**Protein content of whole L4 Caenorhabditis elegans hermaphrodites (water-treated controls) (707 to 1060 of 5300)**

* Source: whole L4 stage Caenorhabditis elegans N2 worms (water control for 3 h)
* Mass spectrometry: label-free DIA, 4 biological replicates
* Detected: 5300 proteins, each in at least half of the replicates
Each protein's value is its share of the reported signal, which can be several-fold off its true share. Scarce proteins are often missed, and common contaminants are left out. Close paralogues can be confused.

| rank | id | description | amount (%) |
| --- | --- | --- | --- |
| 707 | Y48B6A.12 | Malic enzyme | 0.021 |
| 708 | lam-2 | Laminin-like protein lam-2 | 0.021 |
| 709 | C28H8.3 | Uncharacterized helicase C28H8.3 | 0.02 |
| 710 | T01B10.2 |  | 0.02 |
| 711 | pas-6 | Proteasome subunit alpha type-1 | 0.02 |
| 712 | pptr-1 | Serine/threonine-protein phosphatase 2A regulatory subunit pptr-1 | 0.02 |
| 713 | rps-13 | Small ribosomal subunit protein uS15 | 0.02 |
| 714 | rpn-11 | 26S proteasome non-ATPase regulatory subunit 14 | 0.02 |
| 715 | F09G2.9 |  | 0.02 |
| 716 | eif-2A | Eukaryotic translation initiation factor 2A | 0.02 |
| 717 | snu-13 | Small nuclear ribonucleoprotein associated homolog 13 | 0.02 |
| 718 | R07H5.2a | Calponin-homology (CH) domain-containing protein | 0.02 |
| 719 | T04A8.6 | RRM domain-containing protein | 0.02 |
| 720 | adh-5 | Alcohol dehydrogenase class-3 | 0.02 |
| 721 | ndua-5 | Probable NADH dehydrogenase [ubiquinone] 1 alpha subcomplex subunit 5 | 0.02 |
| 722 | F32A11.1 |  | 0.02 |
| 723 | K01D12.11 | glutathione S-transferase | 0.02 |
| 724 | art-1 | Probable very-long-chain enoyl-CoA reductase art-1 | 0.02 |
| 725 | eif-3.L | Eukaryotic translation initiation factor 3 subunit L | 0.02 |
| 726 | C16H3.2 | Galectin | 0.02 |
| 727 | F33D11.11 | Major sperm protein | 0.02 |
| 728 | tax-6 | Serine/threonine-protein phosphatase 2B catalytic subunit | 0.02 |
| 729 | nduo-1 | NADH-ubiquinone oxidoreductase chain 1 | 0.02 |
| 730 | F13H8.7 | CN hydrolase domain-containing protein | 0.02 |
| 731 | sel-9 | Suppressor/enhancer of lin-12 protein 9 | 0.02 |
| 732 | K10B3.10a |  | 0.02 |
| 733 | R13H4.2a |  | 0.02 |
| 734 | fat-1 | Omega-3 fatty acid desaturase fat-1 | 0.02 |
| 735 | nra-2 | Nicalin | 0.02 |
| 736 | rpn-12 | 26S proteasome non-ATPase regulatory subunit 8 | 0.02 |
| 737 | Y71H2AM.11 | M20_dimer domain-containing protein | 0.02 |
| 738 | K12H4.5 | Uncharacterized protein K12H4.5 | 0.02 |
| 739 | phy-2 | Prolyl 4-hydroxylase subunit alpha-2 | 0.02 |
| 740 | gyg-1 | Glycogenin-1 | 0.02 |
| 741 | K04C2.2 |  | 0.02 |
| 742 | K02D7.1a | Purine nucleoside phosphorylase | 0.02 |
| 743 | pat-4 | Integrin-linked protein kinase homolog pat-4 | 0.02 |
| 744 | rpt-4 | Probable 26S proteasome regulatory subunit 10B | 0.02 |
| 745 | unc-22 | Twitchin | 0.02 |
| 746 | C48E7.1 |  | 0.019 |
| 747 | cyn-1 | Peptidyl-prolyl cis-trans isomerase 1 | 0.019 |
| 748 | Y76A2B.3 | long-chain-fatty-acid-CoA ligase | 0.019 |
| 749 | K12H4.7 | Putative serine protease K12H4.7 | 0.019 |
| 750 | ubxn-1 | UBX domain-containing protein 1 | 0.019 |
| 751 | R12E2.3 | MPN domain-containing protein | 0.019 |
| 752 | ZK418.9a |  | 0.019 |
| 753 | dtmk-1 | Thymidylate kinase | 0.019 |
| 754 | Y105E8A.19 | Tyrosine--tRNA ligase | 0.019 |
| 755 | nst-1 | Guanine nucleotide-binding protein-like 3 homolog | 0.019 |
| 756 | gpb-1 | Guanine nucleotide-binding protein subunit beta-1 | 0.019 |
| 757 | nkb-1 | Sodium/potassium-transporting ATPase subunit beta-1 | 0.019 |
| 758 | sup-1 | Protein SUP-1 | 0.019 |
| 759 | C46G7.4g | ZM domain-containing protein | 0.019 |
| 760 | T05H4.13a | Aldehyde dehydrogenase | 0.019 |
| 761 | Y59A8A.3 |  | 0.019 |
| 762 | Y53F4B.31 |  | 0.019 |
| 763 | F15E11.13 | PUD1_2 domain-containing protein | 0.019 |
| 764 | K08E3.5a | UTP--glucose-1-phosphate uridylyltransferase | 0.019 |
| 765 | K10D2.6 | NADPH--cytochrome P450 reductase | 0.019 |
| 766 | Y82E9BR.15 | Skp1_POZ domain-containing protein | 0.019 |
| 767 | sti-1 | Stress-induced-phosphoprotein 1 | 0.019 |
| 768 | col-90 | Putative cuticle collagen 90 | 0.019 |
| 769 | dnpp-1 | Aspartyl aminopeptidase | 0.019 |
| 770 | ZK1058.9a |  | 0.018 |
| 771 | goa-1 | Guanine nucleotide-binding protein G(o) subunit alpha | 0.018 |
| 772 | Y43F8C.13 | Nucleoside hydrolase | 0.018 |
| 773 | rop-1 | RNA-binding protein RO60 | 0.018 |
| 774 | F23B2.11 |  | 0.018 |
| 775 | T08B1.2a |  | 0.018 |
| 776 | C37C3.2 | Eukaryotic translation initiation factor 5 | 0.018 |
| 777 | C02D5.4 |  | 0.018 |
| 778 | pbs-3 | Proteasome subunit beta type-3 | 0.018 |
| 779 | F17A9.4 | Oxidored_FMN domain-containing protein | 0.018 |
| 780 | mrps-17 | Small ribosomal subunit protein uS17m | 0.018 |
| 781 | upp-1 | Uridine and thymidine phosphorylase | 0.018 |
| 782 | Y38F2AR.2 |  | 0.018 |
| 783 | aprt-1 | Adenine phosphoribosyltransferase | 0.018 |
| 784 | T24H7.9 | GyrI-like domain-containing protein | 0.018 |
| 785 | eif-3.E | Eukaryotic translation initiation factor 3 subunit E | 0.018 |
| 786 | asb-1 | ATP synthase F(0) complex subunit B1, mitochondrial | 0.018 |
| 787 | car-1 | Protein LSM14 homolog car-1 | 0.018 |
| 788 | ubl-5 | Ubiquitin-like protein 5 | 0.018 |
| 789 | ostd-1 | Dolichyl-diphosphooligosaccharide--protein glycosyltransferase subunit 2 | 0.018 |
| 790 | K01G5.7 | Tubulin beta chain | 0.018 |
| 791 | C32F10.8a | Aminotran_1_2 domain-containing protein | 0.018 |
| 792 | Y71H2AR.1 | DUF953 domain-containing protein | 0.018 |
| 793 | acox-1.1 | Acyl-coenzyme A oxidase acox-1.1 | 0.018 |
| 794 | srpa-72 | Signal recognition particle subunit SRP72 | 0.018 |
| 795 | pas-2 | Proteasome subunit alpha type-2 | 0.018 |
| 796 | Y43F8C.8 |  | 0.018 |
| 797 | F53B1.4 | NAD(P)-bd_dom domain-containing protein | 0.018 |
| 798 | Y38C1AA.11 | Thioredoxin domain-containing protein | 0.018 |
| 799 | ZK1307.1 | Uncharacterized protein ZK1307.1 | 0.018 |
| 800 | pfd-3 | Probable prefoldin subunit 3 | 0.018 |
| 801 | Y38F1A.9 | Ig-like domain-containing protein | 0.018 |
| 802 | gfm-1 | Elongation factor G, mitochondrial | 0.018 |
| 803 | C18E9.4 |  | 0.018 |
| 804 | fgt-1 | Facilitated glucose transporter protein 1 | 0.018 |
| 805 | F28A12.4 | Peptidase A1 domain-containing protein | 0.018 |
| 806 | ctl-2 | Peroxisomal catalase 1 | 0.018 |
| 807 | vha-5 | V-type proton ATPase 116 kDa subunit a 2 | 0.018 |
| 808 | Y47G6A.22 |  | 0.018 |
| 809 | ctl-1 | Catalase-2 | 0.017 |
| 810 | VF13D12L.1 | Inos-1-P_synth domain-containing protein | 0.017 |
| 811 | T19A6.2a | Nucleolar GTP-binding protein 2 | 0.017 |
| 812 | R12E2.13 |  | 0.017 |
| 813 | Y47D7A.5 | Ground-like domain-containing protein | 0.017 |
| 814 | VW06B3R.1a |  | 0.017 |
| 815 | moag-4 | Modifier of protein aggregation 4 | 0.017 |
| 816 | M01E11.5 | CSD_1 domain-containing protein | 0.017 |
| 817 | K12H4.3 | Ribosome biogenesis protein BRX1 homolog | 0.017 |
| 818 | kin-3 | Casein kinase II subunit alpha | 0.017 |
| 819 | C27H6.8 | MYG1 protein C27H6.8 | 0.017 |
| 820 | F52B11.2 | Probable phosphomannomutase | 0.017 |
| 821 | ppm-1.G | Protein phosphatase ppm-1.G | 0.017 |
| 822 | C10G8.5a | Na_Ca_ex domain-containing protein | 0.017 |
| 823 | acox-1.2 | Acyl-coenzyme A oxidase acox-1.2 | 0.017 |
| 824 | dsc-4 | Microsomal triglyceride transfer protein homolog | 0.017 |
| 825 | rrsr-1 | Ribosome biogenesis regulatory protein homolog | 0.017 |
| 826 | snr-3 | Probable small nuclear ribonucleoprotein Sm D1 | 0.017 |
| 827 | Y71F9B.3 | Receptor expression-enhancing protein | 0.017 |
| 828 | F46H5.7a |  | 0.017 |
| 829 | K08D10.3a |  | 0.017 |
| 830 | M01E11.4c |  | 0.017 |
| 831 | Y48G8AL.5a | SAM_MT_RSMB_NOP domain-containing protein | 0.017 |
| 832 | tfg-1 | Protein tfg-1 | 0.017 |
| 833 | C10E2.6 | MFS domain-containing protein | 0.017 |
| 834 | C18F3.2b | Fibronectin type-III domain-containing protein | 0.017 |
| 835 | gst-7 | Probable glutathione S-transferase 7 | 0.017 |
| 836 | stl-1 | Stomatin-like protein stl-1 | 0.017 |
| 837 | C31C9.1a |  | 0.017 |
| 838 | T10B10.2 |  | 0.017 |
| 839 | srpa-68 | Signal recognition particle subunit SRP68 | 0.017 |
| 840 | T10E10.2 | Col_cuticle_N domain-containing protein | 0.017 |
| 841 | Y43F8B.1d |  | 0.017 |
| 842 | epg-3 | Ectopic P granules protein 3 | 0.017 |
| 843 | F31D4.9 |  | 0.017 |
| 844 | cap-1 | F-actin-capping protein subunit alpha | 0.016 |
| 845 | T05A7.4 |  | 0.016 |
| 846 | umps-1 | Uridine 5'-monophosphate synthase | 0.016 |
| 847 | unc-89 | Muscle M-line assembly protein unc-89 | 0.016 |
| 848 | rnp-4 | RNA-binding protein rnp-4 | 0.016 |
| 849 | rpn-6.1 | Probable 26S proteasome regulatory subunit rpn-6.1 | 0.016 |
| 850 | F52B10.1a |  | 0.016 |
| 851 | M153.1 |  | 0.016 |
| 852 | sur-5 | Acetoacetyl-CoA synthetase | 0.016 |
| 853 | ZK430.2 |  | 0.016 |
| 854 | cand-1 | Cullin-associated NEDD8-dissociated protein 1 | 0.016 |
| 855 | hsp-4 | Endoplasmic reticulum chaperone BiP homolog | 0.016 |
| 856 | acbp-1 | Acyl-CoA-binding protein homolog 1 | 0.016 |
| 857 | maph-1.1 | Microtubule-associated protein homolog maph-1.1 | 0.016 |
| 858 | Y74C10AR.3a |  | 0.016 |
| 859 | imp-2 | Intramembrane protease 2 | 0.016 |
| 860 | E04F6.3 |  | 0.016 |
| 861 | M01G5.3 |  | 0.016 |
| 862 | Y57G11C.24g | SH3 domain-containing protein | 0.016 |
| 863 | F02E9.9a | Dipeptidyl peptidase 3 | 0.016 |
| 864 | F53A2.4 | CS domain-containing protein | 0.016 |
| 865 | C23H3.2a |  | 0.016 |
| 866 | tni-3 | Troponin I 3 | 0.016 |
| 867 | pfn-2 | Profilin-2 | 0.016 |
| 868 | ran-3 | Regulator of chromosome condensation | 0.016 |
| 869 | F31F4.15a | FTH domain-containing protein | 0.016 |
| 870 | C11D2.7 | PUA domain-containing protein | 0.016 |
| 871 | gsnl-1 | Gelsolin-like protein 1 | 0.016 |
| 872 | F33A8.3 | CSD_1 domain-containing protein | 0.016 |
| 873 | clp-1 | Calpain clp-1 | 0.016 |
| 874 | spcs-2 | Signal peptidase complex subunit 2 | 0.016 |
| 875 | ZK1321.4a | PDZ domain-containing protein | 0.016 |
| 876 | F10E7.5 | Ribosome assembly factor mrt4 | 0.016 |
| 877 | F36H9.3 |  | 0.015 |
| 878 | C24F3.1a | Translocating chain-associated membrane protein | 0.015 |
| 879 | T27A1.5a | Aa_trans domain-containing protein | 0.015 |
| 880 | fzo-1 | Transmembrane GTPase fzo-1 | 0.015 |
| 881 | nstp-4 | UDP-N-acetylglucosamine/UDP-N-acetylgalactosamine transporter nstp-4 | 0.015 |
| 882 | gst-5 | Probable glutathione S-transferase 5 | 0.015 |
| 883 | nubp-1 | Cytosolic Fe-S cluster assembly factor NUBP1 homolog | 0.015 |
| 884 | C30H7.2a | Thioredoxin domain-containing protein | 0.015 |
| 885 | Y7A5A.1 | FAD-binding PCMH-type domain-containing protein | 0.015 |
| 886 | spcs-3 | Signal peptidase complex subunit 3 | 0.015 |
| 887 | T14D7.1 | Serine--pyruvate aminotransferase | 0.015 |
| 888 | T24H7.2 |  | 0.015 |
| 889 | F58E6.13a |  | 0.015 |
| 890 | ifp-1 | Intermediate filament protein ifp-1 | 0.015 |
| 891 | cdc-48.1 | Transitional endoplasmic reticulum ATPase homolog 1 | 0.015 |
| 892 | R02E12.2a |  | 0.015 |
| 893 | ppm-1.A | Protein phosphatase ppm-1.A | 0.015 |
| 894 | Y50D7A.4 |  | 0.015 |
| 895 | sqv-4 | UDP-glucose 6-dehydrogenase | 0.015 |
| 896 | F14E5.2 | Golgi apparatus protein 1 homolog | 0.015 |
| 897 | snb-1 | Synaptobrevin-1 | 0.015 |
| 898 | gly-8 | Probable N-acetylgalactosaminyltransferase 8 | 0.015 |
| 899 | ubh-4 | Ubiquitin carboxyl-terminal hydrolase ubh-4 | 0.015 |
| 900 | glt-1 | Excitatory amino acid transporter | 0.015 |
| 901 | F38A5.13 |  | 0.015 |
| 902 | T21C9.5a |  | 0.015 |
| 903 | C30F8.2 | V-type proton ATPase subunit | 0.015 |
| 904 | F29G6.3f |  | 0.015 |
| 905 | sft-4 | Surfeit locus protein 4 homolog | 0.015 |
| 906 | F48E3.3 |  | 0.015 |
| 907 | T14G8.3 |  | 0.015 |
| 908 | C30H6.7a | 2-oxoacid_dh domain-containing protein | 0.015 |
| 909 | gpd-4/gpd-1 | Glyceraldehyde-3-phosphate dehydrogenase 4 | 0.015 |
| 910 | lbp-3 | Fatty acid-binding protein homolog 3 | 0.015 |
| 911 | mrpl-23 | Large ribosomal subunit protein uL23m | 0.015 |
| 912 | let-92 | Serine/threonine-protein phosphatase 2A catalytic subunit | 0.015 |
| 913 | Y71G12B.11a |  | 0.015 |
| 914 | unc-43 | Calcium/calmodulin-dependent protein kinase type II | 0.015 |
| 915 | ZC455.10 | Peptidylprolyl isomerase | 0.015 |
| 916 | uaf-1 | Splicing factor U2AF 65 kDa subunit | 0.015 |
| 917 | C05D11.1 | Uncharacterized protein C05D11.1 | 0.015 |
| 918 | vha-19 | V-type proton ATPase subunit S1 | 0.015 |
| 919 | clik-2 | Calponin-like protein clik-2 | 0.015 |
| 920 | W07E6.2a | WD_REPEATS_REGION domain-containing protein | 0.015 |
| 921 | F18H3.3a | Polyadenylate-binding protein | 0.015 |
| 922 | Y66D12A.9 |  | 0.015 |
| 923 | acbp-3 | Acyl-CoA-binding protein homolog 3 | 0.015 |
| 924 | C17G10.5 |  | 0.015 |
| 925 | C36A4.9a | Acetyl-coenzyme A synthetase | 0.015 |
| 926 | F12F6.6 |  | 0.014 |
| 927 | ima-3 | Importin subunit alpha-3 | 0.014 |
| 928 | F11G11.12 | Col_cuticle_N domain-containing protein | 0.014 |
| 929 | cra-1 | N-terminal acetyltransferase B complex subunit NAA25 homolog | 0.014 |
| 930 | F28A10.6 | Probable acyl-CoA dehydrogenase | 0.014 |
| 931 | F44G3.6 |  | 0.014 |
| 932 | gsp-2 | Serine/threonine-protein phosphatase PP1-beta | 0.014 |
| 933 | Y46G5A.17 |  | 0.014 |
| 934 | lis-1 | Lissencephaly-1 homolog | 0.014 |
| 935 | usp-14 | Ubiquitin carboxyl-terminal hydrolase 14 | 0.014 |
| 936 | R10E11.2 | V-type proton ATPase 16 kDa proteolipid subunit 3 | 0.014 |
| 937 | tsfm-1 | Elongation factor Ts, mitochondrial | 0.014 |
| 938 | C29F5.1 |  | 0.014 |
| 939 | ran-4 | Probable nuclear transport factor 2 | 0.014 |
| 940 | sptl-1 | Serine palmitoyltransferase 1 | 0.014 |
| 941 | ZK829.7 | PKS_ER domain-containing protein | 0.014 |
| 942 | C35B8.1 | Col_cuticle_N domain-containing protein | 0.014 |
| 943 | mec-12 | Tubulin alpha-3 chain | 0.014 |
| 944 | kynu-1 | Kynureninase | 0.014 |
| 945 | let-60 | Ras protein let-60 | 0.014 |
| 946 | F07F6.4 | Uncharacterized protein F07F6.4 | 0.014 |
| 947 | Y54E10A.7 |  | 0.014 |
| 948 | C01F1.3a | NAD(P)-bd_dom domain-containing protein | 0.014 |
| 949 | T27A1.4 | Neur_chan_LBD domain-containing protein | 0.014 |
| 950 | ZK270.2a | FERM domain-containing protein | 0.014 |
| 951 | F35D11.4 | CYTH domain-containing protein | 0.014 |
| 952 | W03C9.3 |  | 0.014 |
| 953 | R11A8.5 |  | 0.014 |
| 954 | Y94H6A.10 |  | 0.014 |
| 955 | ruvb-1 | RuvB-like 1 | 0.014 |
| 956 | C12D8.1a |  | 0.014 |
| 957 | F01F1.15 | DUF3456 domain-containing protein | 0.014 |
| 958 | T26C12.1 | 2-hydroxyacyl-CoA lyase 2 | 0.014 |
| 959 | folt-2 | Folate-like transporter 2 | 0.014 |
| 960 | dyn-1 | Dynamin | 0.014 |
| 961 | F43E2.7 |  | 0.014 |
| 962 | F57B9.9 |  | 0.014 |
| 963 | F42A10.1 |  | 0.014 |
| 964 | K11B4.1 | Ig-like domain-containing protein | 0.014 |
| 965 | Y92H12BR.3 | Uncharacterized protein Y92H12BR.3 | 0.014 |
| 966 | mrpl-44 | Large ribosomal subunit protein mL44 | 0.014 |
| 967 | C14C10.4 |  | 0.014 |
| 968 | T27A10.6 |  | 0.014 |
| 969 | W01D2.1 | Ribosomal protein L37 | 0.014 |
| 970 | adr-1 | A-to-I RNA editing regulator adr-1 | 0.013 |
| 971 | mlc-4 | Myosin regulatory light chain | 0.013 |
| 972 | C14A4.14 |  | 0.013 |
| 973 | F57F4.3 |  | 0.013 |
| 974 | K08F4.9 |  | 0.013 |
| 975 | ZK909.3 | HD domain-containing protein | 0.013 |
| 976 | Y71H10A.2 | Fatty acyl-CoA reductase | 0.013 |
| 977 | Y110A7A.19 |  | 0.013 |
| 978 | T03F1.8a | Guanylate kinase-like domain-containing protein | 0.013 |
| 979 | tomm-70 | Mitochondrial import receptor subunit tomm-70 | 0.013 |
| 980 | cps-6 | Endonuclease G, mitochondrial | 0.013 |
| 981 | F38A5.2a |  | 0.013 |
| 982 | hmg-12 | High mobility group protein hmg-12 | 0.013 |
| 983 | T03F1.11 |  | 0.013 |
| 984 | F25H2.4 | MPN domain-containing protein | 0.013 |
| 985 | mpst-1 | Putative thiosulfate sulfurtransferase mpst-1 | 0.013 |
| 986 | C18C4.7a |  | 0.013 |
| 987 | top-2 | DNA topoisomerase 2 top-2 | 0.013 |
| 988 | F37H8.5 | GILT-like protein F37H8.5 | 0.013 |
| 989 | W04C9.1a |  | 0.013 |
| 990 | atx-2 | Ataxin-2 homolog | 0.013 |
| 991 | tomm-22 | Mitochondrial import receptor subunit TOM22 homolog | 0.013 |
| 992 | F20D1.9 |  | 0.013 |
| 993 | T12B3.3 | GP-PDE domain-containing protein | 0.013 |
| 994 | Y116A8C.35a |  | 0.013 |
| 995 | ifd-1 | Intermediate filament protein ifd-1 | 0.013 |
| 996 | ima-2 | Importin subunit alpha-2 | 0.013 |
| 997 | fat-6 | Delta(9)-fatty-acid desaturase fat-6 | 0.013 |
| 998 | H43I07.2 | RPOLD domain-containing protein | 0.013 |
| 999 | F43G9.9 | Calponin-homology (CH) domain-containing protein | 0.013 |
| 1000 | Y73E7A.1a |  | 0.013 |
| 1001 | spl-1 | Sphingosine-1-phosphate lyase | 0.013 |
| 1002 | Y73B6BL.24 | Putative acid phosphatase 6 | 0.013 |
| 1003 | Y45F10B.13a |  | 0.013 |
| 1004 | ubc-18 | Ubiquitin-conjugating enzyme E2 ubc-18 | 0.013 |
| 1005 | sto-1 | Stomatin-1 | 0.013 |
| 1006 | F33D4.6b |  | 0.013 |
| 1007 | sar-1 | Small COPII coat GTPase SAR1 | 0.013 |
| 1008 | ttx-7 | Inositol monophosphatase ttx-7 | 0.013 |
| 1009 | F10D11.6a | BPI2 domain-containing protein | 0.013 |
| 1010 | K07C5.8a | WD_REPEATS_REGION domain-containing protein | 0.013 |
| 1011 | ppm-2 | Probable protein phosphatase 2C T23F11.1 | 0.013 |
| 1012 | F01F1.5 | Peptidase_S9 domain-containing protein | 0.013 |
| 1013 | tric-1B.1 | Trimeric intracellular cation channel type 1B.1 | 0.013 |
| 1014 | kin-1 | cAMP-dependent protein kinase catalytic subunit | 0.013 |
| 1015 | AC3.5 | Aminopeptidase-like protein AC3.5 | 0.013 |
| 1016 | T12D8.8 | TPR_REGION domain-containing protein | 0.013 |
| 1017 | ife-3 | Eukaryotic translation initiation factor 4E-3 | 0.013 |
| 1018 | F41G4.2b | Adenylyl cyclase-associated protein | 0.013 |
| 1019 | drp-1 | Dynamin-1-like protein drp-1 | 0.013 |
| 1020 | F40G9.3 | UBIQUITIN_CONJUGAT_2 domain-containing protein | 0.013 |
| 1021 | ZK550.3 | Peptidase_M3 domain-containing protein | 0.013 |
| 1022 | pfn-3 | Profilin-3 | 0.013 |
| 1023 | F07A11.2a |  | 0.013 |
| 1024 | Y71G12B.10 | Pyruvate carboxyltransferase domain-containing protein | 0.013 |
| 1025 | dss-1 | Probable 26S proteasome complex subunit dss-1 | 0.013 |
| 1026 | Y32F6A.5a |  | 0.013 |
| 1027 | T28F4.5 |  | 0.013 |
| 1028 | F38H4.8a |  | 0.013 |
| 1029 | misc-1 | Mitochondrial 2-oxoglutarate/malate carrier protein | 0.013 |
| 1030 | T22C1.6 |  | 0.013 |
| 1031 | dpy-5 | Cuticle collagen dpy-5 | 0.013 |
| 1032 | R151.7 | HATPase_c domain-containing protein | 0.013 |
| 1033 | pfd-2 | Prefoldin subunit 2 | 0.013 |
| 1034 | VW02B12L.3 |  | 0.013 |
| 1035 | gpdh-3 | Probable glycerol-3-phosphate dehydrogenase, mitochondrial | 0.012 |
| 1036 | H19N07.1a | Tr-type G domain-containing protein | 0.012 |
| 1037 | plin-1 | Perilipin-1 homolog | 0.012 |
| 1038 | C13F10.4 |  | 0.012 |
| 1039 | cdkr-3 | CDK5RAP3 protein homolog | 0.012 |
| 1040 | C42D4.1 | DUF148 domain-containing protein | 0.012 |
| 1041 | C45B11.3 |  | 0.012 |
| 1042 | T05B11.3 | Clathrin light chain | 0.012 |
| 1043 | ufd-1 | Ubiquitin fusion degradation protein 1 homolog | 0.012 |
| 1044 | rpia-1 | Probable-ribose 5-phosphate isomerase | 0.012 |
| 1045 | F25H8.5a |  | 0.012 |
| 1046 | snr-6 | Probable small nuclear ribonucleoprotein E | 0.012 |
| 1047 | B0350.2f |  | 0.012 |
| 1048 | hil-5 | Histone H1.5 | 0.012 |
| 1049 | F38A1.8 | SRP54 domain-containing protein | 0.012 |
| 1050 | ubc-9 | SUMO-conjugating enzyme UBC9 | 0.012 |
| 1051 | Y32G9A.8a | Ig-like domain-containing protein | 0.012 |
| 1052 | pat-12 | Protein pat-12 | 0.012 |
| 1053 | F56D12.1a | L-glutamate gamma-semialdehyde dehydrogenase | 0.012 |
| 1054 | pro-2 | Nucleolar complex protein 2 homolog | 0.012 |
| 1055 | uev-1 | Ubiquitin-conjugating enzyme E2 variant 1 | 0.012 |
| 1056 | ZK1058.4 |  | 0.012 |
| 1057 | Y34D9A.10 |  | 0.012 |
| 1058 | hrpk-1 | Heterogeneous nuclear ribonucleoprotein K homolog | 0.012 |
| 1059 | C25A1.4 |  | 0.012 |
| 1060 | D1009.1a | long-chain-fatty-acid-CoA ligase | 0.012 |